NmrA-like domain-containing protein (LOC100786578) in Glycine max

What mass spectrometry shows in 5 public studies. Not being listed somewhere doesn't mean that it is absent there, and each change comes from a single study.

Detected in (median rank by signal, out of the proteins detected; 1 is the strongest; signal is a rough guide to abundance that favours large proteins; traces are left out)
* radicle — no. 590 of 3100 (1 study)
* root — no. 900 of 5500 (1 study)
* leaf — no. 1500 of 7200 (1 study)
* alternative protein food — no. 1500 of 4300 (1 study)
* tofu — no. 930 of 1300 (1 study)